## Sus scrofa WDR1, WD repeat domain 1

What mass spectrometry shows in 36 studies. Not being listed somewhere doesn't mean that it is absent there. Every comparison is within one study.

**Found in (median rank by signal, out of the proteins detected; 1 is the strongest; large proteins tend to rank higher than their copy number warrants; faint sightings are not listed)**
• breast  rank 13 of 2200 (1 study)
• lung  rank 94 of 2800 (2 studies, 44 to 140)
• pituitary gland  rank 160 of 6400 (1 study)
• lung  rank 160 of 4200 (2 studies, 150 to 160)
• lung lower lobe  rank 140 of 3200 (1 study)
• IPEC-J2 cells  rank 120 of 2000 (1 study)
• lung upper lobe  rank 140 of 2900 (1 study)
• airway leukocytes  rank 130 of 2400 (1 study)
• pancreatic ductal organoids  rank 240 of 8300 (1 study)
• IPEC-J2 cells (Sus scrofa with Salmonella enterica)  rank 140 of 2100 (1 study)
• artery  rank 140 of 2100 (1 study)
• longissimus dorsi muscle  rank 230 of 5100 (1 study)
• stomach pylorus  rank 200 of 3000 (1 study)
• caudate nucleus  rank 270 of 5100 (1 study)
• jejunum  rank 140 of 1300 (1 study)
• kidney  rank 240 of 3300 (1 study)
• cerebral cortex  rank 290 of 4600 (1 study)
• granulosa cells  rank 280 of 3100 (1 study)
• jejunum  rank 300 of 3500 (1 study)
• jejunum (Sus scrofa domesticus with Porcine epidemic diarrhea virus)  rank 180 of 1300 (1 study)
• skeletal muscle  rank 230 of 1900 (2 studies, 190 to 270)
• distal colon  rank 310 of 3200 (1 study)
• heart  rank 260 of 2400 (1 study)
• anterior pituitary cells  rank 450 of 6400 (1 study)
• duodenum  rank 340 of 3500 (1 study)
• endometrium  rank 450 of 5100 (1 study)
• pancreas  rank 540 of 6500 (2 studies, 440 to 640)
• heart left ventricle  rank 330 of 2400 (2 studies, 220 to 450)
• small intestine submucosa  rank 250 of 1300 (1 study)
• blood plasma  rank 220 of 1000 (1 study)
• ileum  rank 400 of 3300 (1 study)
• stomach fundus  rank 390 of 2400 (1 study)
• cecum  rank 490 of 3500 (1 study)
• vocal fold  rank 330 of 1600 (1 study)
• proximal colon  rank 570 of 3500 (1 study)
• liver  rank 630 of 3700 (2 studies, 450 to 820)
• heart  rank 420 of 1400 (1 study)
• oocytes  rank 900 of 1700 (1 study)
• glomerulus  rank 860 of 1400 (1 study)
• sperm  rank 1200 of 1800 (1 study)

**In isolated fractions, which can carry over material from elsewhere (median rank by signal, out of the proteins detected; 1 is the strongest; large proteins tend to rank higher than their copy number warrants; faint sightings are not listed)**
• artery, decellularized extracellular matrix  rank 190 of 2400 (1 study)
• gastric parietal cells, stimulation-associated vesicles  rank 250 of 2400 (1 study)
• gastric parietal cells, tubulovesicles  rank 250 of 2400 (1 study)
• seminal plasma, extracellular vesicles  rank 250 of 1700 (2 studies, 200 to 290)
• kidney, cytosol  rank 330 of 1600 (1 study)
• blood plasma, depleted of abundant proteins  rank 300 of 1100 (1 study)

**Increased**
• blood plasma of female Yorkshire pigs depleted of abundant proteins, 36 h into the experiment; abdominal sepsis with early APRV vs sham laparotomy: 1.7x (n=4)